# Small ribosomal subunit protein uS7 (rpsG) in Helicobacter pylori

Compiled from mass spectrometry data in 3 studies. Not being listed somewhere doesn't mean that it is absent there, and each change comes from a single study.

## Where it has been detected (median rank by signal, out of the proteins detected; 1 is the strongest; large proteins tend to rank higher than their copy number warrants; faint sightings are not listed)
cultured cells	#35 of 1100 (3 studies, 12 to 77)

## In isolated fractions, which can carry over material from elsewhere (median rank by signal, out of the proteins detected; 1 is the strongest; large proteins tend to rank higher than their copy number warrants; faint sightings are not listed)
cultured cells, shaving supernatant	#130 of 800 (1 study)

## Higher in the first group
trypsin shaving vs no trypsin, 10 min, unfixed cells, in shaving supernatant of live Helicobacter pylori strain J99 cells: 2.7x (n=4)
trypsin shaving vs no trypsin, 20 min, unfixed cells, in shaving supernatant of live Helicobacter pylori strain J99 cells: 2.6x (n=4)
trypsin shaving vs no trypsin, 30 min, unfixed cells, in shaving supernatant of live Helicobacter pylori strain J99 cells: 2.6x (n=4)
trypsin shaving vs no trypsin, 10 min, PFA-fixed cells, in shaving supernatant of live Helicobacter pylori strain J99 cells: 1.7x (n=4)